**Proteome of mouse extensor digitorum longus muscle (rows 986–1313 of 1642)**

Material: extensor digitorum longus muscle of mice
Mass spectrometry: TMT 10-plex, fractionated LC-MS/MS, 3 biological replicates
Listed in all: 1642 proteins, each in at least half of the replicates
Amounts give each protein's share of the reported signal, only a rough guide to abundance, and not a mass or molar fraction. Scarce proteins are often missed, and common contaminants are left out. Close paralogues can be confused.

| Rank | Symbol | Abundance (ppm) |
| --- | --- | --- |
| 986 | Ube2i | 65 |
| 987 | Actr3 | 65 |
| 988 | Dpysl3 | 65 |
| 989 | Rpl21 | 65 |
| 990 | Denr | 65 |
| 991 | Septin2 | 65 |
| 992 | Plpbp | 65 |
| 993 | Oat | 64 |
| 994 | Cul3 | 64 |
| 995 | Rpl14 | 64 |
| 996 | Lbr | 64 |
| 997 | Rpl23 | 64 |
| 998 | Sugt1 | 64 |
| 999 | Kgd4 | 64 |
| 1000 | Parvb | 64 |
| 1001 | Cdv3 | 63 |
| 1002 | Mospd1 | 63 |
| 1003 | Mtx2 | 63 |
| 1004 | S100a10 | 63 |
| 1005 | Sgcg | 62 |
| 1006 | Acyp1 | 62 |
| 1007 | Ubl5 | 62 |
| 1008 | Atox1 | 61 |
| 1009 | Timm8a1 | 61 |
| 1010 | Cars1 | 61 |
| 1011 | Crip2 | 61 |
| 1012 | Pls3 | 61 |
| 1013 | Ndufb2 | 61 |
| 1014 | Nedd4 | 61 |
| 1015 | Ndufa3 | 61 |
| 1016 | Lman1 | 61 |
| 1017 | Crip1 | 61 |
| 1018 | Me3 | 60 |
| 1019 | Fbln5 | 60 |
| 1020 | Qars1 | 60 |
| 1021 | Clu | 60 |
| 1022 | Fabp5 | 60 |
| 1023 | Rab5a | 60 |
| 1024 | Lrpap1 | 59 |
| 1025 | Pcbp2 | 59 |
| 1026 | Ppp2r5a | 59 |
| 1027 | Rab21 | 59 |
| 1028 | Tpd52l2 | 59 |
| 1029 | Rpl27a | 59 |
| 1030 | Nefh | 59 |
| 1031 | Mvp | 59 |
| 1032 | U2af2 | 59 |
| 1033 | S100a13 | 59 |
| 1034 | Grpel1 | 58 |
| 1035 | Actbl2 | 58 |
| 1036 | Sorbs1 | 58 |
| 1037 | Ptpn11 | 58 |
| 1038 | Mtnd5 | 57 |
| 1039 | Tsnax | 57 |
| 1040 | Pafah1b1 | 57 |
| 1041 | Rab1b | 57 |
| 1042 | Bphl | 57 |
| 1043 | Usp15 | 57 |
| 1044 | Kars1 | 57 |
| 1045 | Ddx19a | 57 |
| 1046 | Timm44 | 57 |
| 1047 | Bckdha | 56 |
| 1048 | Pdk4 | 56 |
| 1049 | Pcyox1 | 56 |
| 1050 | Sccpdh | 56 |
| 1051 | Cnp | 56 |
| 1052 | Hmox2 | 56 |
| 1053 | Mmut | 56 |
| 1054 | Eif3b | 56 |
| 1055 | Uchl3 | 56 |
| 1056 | Serpinb1a | 56 |
| 1057 | Tmed2 | 56 |
| 1058 | Mif | 56 |
| 1059 | Maip1 | 55 |
| 1060 | B2m | 55 |
| 1061 | Fbl | 55 |
| 1062 | Psmd7 | 55 |
| 1063 | Rmdn1 | 55 |
| 1064 | Marcks | 55 |
| 1065 | Lmod2 | 54 |
| 1066 | Mapk14 | 54 |
| 1067 | Sarnp | 54 |
| 1068 | Mpc2 | 54 |
| 1069 | Lmnb2 | 53 |
| 1070 | Itpa | 53 |
| 1071 | Rpl31 | 53 |
| 1072 | Arpc2 | 53 |
| 1073 | Cand1 | 53 |
| 1074 | Bpgm | 53 |
| 1075 | Hsd17b8 | 52 |
| 1076 | Timm8b | 52 |
| 1077 | Ociad1 | 52 |
| 1078 | Naxe | 52 |
| 1079 | Dusp23 | 51 |
| 1080 | Chmp4b | 51 |
| 1081 | Thbs1 | 51 |
| 1082 | Farsa | 51 |
| 1083 | Ensa | 51 |
| 1084 | Rbm3 | 50 |
| 1085 | Sri | 50 |
| 1086 | Fkbp4 | 50 |
| 1087 | Adh1 | 50 |
| 1088 | Gpc1 | 50 |
| 1089 | Dnm2 | 50 |
| 1090 | Myl9 | 49 |
| 1091 | Nes | 49 |
| 1092 | Fxn | 49 |
| 1093 | Dynll2 | 49 |
| 1094 | Lars1 | 49 |
| 1095 | Aoc3 | 48 |
| 1096 | Mfap5 | 48 |
| 1097 | Nqo1 | 48 |
| 1098 | Kpna3 | 48 |
| 1099 | Ube2k | 48 |
| 1100 | Lasp1 | 48 |
| 1101 | Cfb | 48 |
| 1102 | Sar1a | 48 |
| 1103 | Snx3 | 48 |
| 1104 | Rpn2 | 47 |
| 1105 | Lmod3 | 47 |
| 1106 | Macroh2a1 | 47 |
| 1107 | Mrpl12 | 47 |
| 1108 | Myh14 | 47 |
| 1109 | Ppid | 47 |
| 1110 | Psmd9 | 47 |
| 1111 | Svil | 46 |
| 1112 | Tmed10 | 46 |
| 1113 | Abcf2 | 46 |
| 1114 | Camk2a | 46 |
| 1115 | Magt1 | 46 |
| 1116 | Wars1 | 46 |
| 1117 | Acot10 | 46 |
| 1118 | Clta | 46 |
| 1119 | Tubb5 | 46 |
| 1120 | Rbbp7 | 46 |
| 1121 | Coq3 | 46 |
| 1122 | Shmt2 | 46 |
| 1123 | Lypla2 | 46 |
| 1124 | Aldh1a7 | 46 |
| 1125 | Prmt1 | 46 |
| 1126 | Prune1 | 45 |
| 1127 | Rpl35 | 45 |
| 1128 | Klc1 | 45 |
| 1129 | Creld1 | 45 |
| 1130 | Rtn4ip1 | 45 |
| 1131 | Psmd4 | 45 |
| 1132 | Coro1c | 45 |
| 1133 | Acadsb | 45 |
| 1134 | Mustn1 | 45 |
| 1135 | Pin1 | 45 |
| 1136 | Aimp2 | 45 |
| 1137 | Lrp1 | 45 |
| 1138 | Pygb | 44 |
| 1139 | Txn2 | 44 |
| 1140 | H3-5 | 44 |
| 1141 | Cmas | 44 |
| 1142 | Vwa8 | 44 |
| 1143 | Ckap4 | 44 |
| 1144 | Mapkapk2 | 44 |
| 1145 | Maob | 43 |
| 1146 | Pxn | 43 |
| 1147 | Apmap | 43 |
| 1148 | Tapt1 | 43 |
| 1149 | Gcdh | 43 |
| 1150 | Parp3 | 43 |
| 1151 | Mapre2 | 43 |
| 1152 | Eif6 | 43 |
| 1153 | Eif2s2 | 42 |
| 1154 | Pmpca | 42 |
| 1155 | Pea15 | 42 |
| 1156 | Cyb5a | 42 |
| 1157 | Dync1li1 | 42 |
| 1158 | Khdrbs1 | 42 |
| 1159 | Eri3 | 42 |
| 1160 | Gcsh | 42 |
| 1161 | Map2k1 | 42 |
| 1162 | Cops8 | 42 |
| 1163 | Arpc3 | 42 |
| 1164 | Rps23 | 42 |
| 1165 | Hnrnpul2 | 41 |
| 1166 | Niban1 | 41 |
| 1167 | Tsc22d3 | 41 |
| 1168 | Nfs1 | 41 |
| 1169 | Purb | 41 |
| 1170 | Sirt2 | 41 |
| 1171 | Txndc5 | 41 |
| 1172 | Rap1b | 41 |
| 1173 | Cacnb1 | 41 |
| 1174 | Pmm2 | 41 |
| 1175 | Mesd | 40 |
| 1176 | Mfap2 | 40 |
| 1177 | Fth1 | 40 |
| 1178 | Rab5b | 40 |
| 1179 | Inppl1 | 40 |
| 1180 | Ufd1 | 40 |
| 1181 | Erh | 40 |
| 1182 | Copg1 | 40 |
| 1183 | Hmgcl | 40 |
| 1184 | Caprin1 | 39 |
| 1185 | Ptbp1 | 39 |
| 1186 | Hp1bp3 | 39 |
| 1187 | Xdh | 39 |
| 1188 | Ppm1a | 39 |
| 1189 | Msrb3 | 39 |
| 1190 | Cd34 | 39 |
| 1191 | Sub1 | 39 |
| 1192 | Septin7 | 39 |
| 1193 | Isoc1 | 39 |
| 1194 | Fahd2a | 38 |
| 1195 | Emc1 | 38 |
| 1196 | Camk2d | 38 |
| 1197 | Ppm1b | 38 |
| 1198 | Prkag1 | 38 |
| 1199 | Acacb | 38 |
| 1200 | Ide | 38 |
| 1201 | Pgam1 | 38 |
| 1202 | Fasn | 38 |
| 1203 | Myh7b | 38 |
| 1204 | Sun1 | 38 |
| 1205 | Tars1 | 38 |
| 1206 | Mtx1 | 37 |
| 1207 | Sh3bgrl | 37 |
| 1208 | Emc7 | 37 |
| 1209 | Pfdn1 | 37 |
| 1210 | Endog | 37 |
| 1211 | H1-1 | 37 |
| 1212 | Dnajc3 | 37 |
| 1213 | Nek7 | 37 |
| 1214 | Pepd | 36 |
| 1215 | Fam210a | 36 |
| 1216 | Ap1b1 | 36 |
| 1217 | Slirp | 36 |
| 1218 | Eif3l | 36 |
| 1219 | Hmgn3 | 36 |
| 1220 | Rcsd1 | 36 |
| 1221 | Ran | 36 |
| 1222 | Pcp4l1 | 36 |
| 1223 | Sacm1l | 36 |
| 1224 | Blvra | 35 |
| 1225 | Pals2 | 35 |
| 1226 | Manf | 35 |
| 1227 | Ago2 | 35 |
| 1228 | Grn | 35 |
| 1229 | Cttn | 35 |
| 1230 | Nol3 | 35 |
| 1231 | Dbt | 35 |
| 1232 | Sf3b3 | 35 |
| 1233 | Ssbp1 | 35 |
| 1234 | Mrc1 | 35 |
| 1235 | Pcolce | 34 |
| 1236 | Arpc5 | 34 |
| 1237 | Gmps | 34 |
| 1238 | Mlycd | 34 |
| 1239 | Snx2 | 34 |
| 1240 | Rpl38 | 34 |
| 1241 | Txnl1 | 33 |
| 1242 | H2bc7 | 33 |
| 1243 | Ndufb6 | 33 |
| 1244 | Hnrnpf | 33 |
| 1245 | Cops7a | 33 |
| 1246 | Qki | 33 |
| 1247 | Fus | 33 |
| 1248 | Dglucy | 33 |
| 1249 | Ap2a1 | 33 |
| 1250 | Nub1 | 33 |
| 1251 | Usp9x | 33 |
| 1252 | Psmd5 | 33 |
| 1253 | Mecr | 33 |
| 1254 | Hrg | 33 |
| 1255 | Alyref | 32 |
| 1256 | Nras | 32 |
| 1257 | Cryz | 32 |
| 1258 | Ap2m1 | 32 |
| 1259 | Tubb3 | 32 |
| 1260 | Alad | 32 |
| 1261 | Lancl2 | 32 |
| 1262 | Apod | 32 |
| 1263 | Eif4g2 | 32 |
| 1264 | Ablim2 | 32 |
| 1265 | Dctn3 | 32 |
| 1266 | Cul2 | 32 |
| 1267 | Acss1 | 32 |
| 1268 | Copa | 32 |
| 1269 | F2 | 32 |
| 1270 | Impa1 | 32 |
| 1271 | Cul4a | 32 |
| 1272 | Apoh | 32 |
| 1273 | Ephx1 | 32 |
| 1274 | Hmgb2 | 32 |
| 1275 | Itih3 | 31 |
| 1276 | Ethe1 | 31 |
| 1277 | Aarsd1 | 31 |
| 1278 | Sync | 31 |
| 1279 | Tmem65 | 31 |
| 1280 | Pmpcb | 31 |
| 1281 | Sfxn3 | 31 |
| 1282 | Pak2 | 31 |
| 1283 | Tomm20 | 31 |
| 1284 | Hspbp1 | 31 |
| 1285 | Timm50 | 30 |
| 1286 | Mlip | 30 |
| 1287 | Impdh2 | 30 |
| 1288 | Eif3e | 30 |
| 1289 | Rap1a | 30 |
| 1290 | Myom1 | 30 |
| 1291 | Ap2a2 | 30 |
| 1292 | Acad10 | 30 |
| 1293 | Vbp1 | 30 |
| 1294 | Ube2v2 | 30 |
| 1295 | Mettl26 | 30 |
| 1296 | Trappc3 | 30 |
| 1297 | Fahd1 | 29 |
| 1298 | Sfpq | 29 |
| 1299 | Dync1i2 | 29 |
| 1300 | Gnas | 29 |
| 1301 | Ddah2 | 29 |
| 1302 | Esyt1 | 29 |
| 1303 | Map1b | 29 |
| 1304 | Rab12 | 29 |
| 1305 | Rab5c | 28 |
| 1306 | Parva | 28 |
| 1307 | Myl4 | 28 |
| 1308 | As3mt | 28 |
| 1309 | Septin11 | 28 |
| 1310 | Nono | 28 |
| 1311 | Atp6v1e1 | 28 |
| 1312 | Aco1 | 28 |
| 1313 | Cops4 | 28 |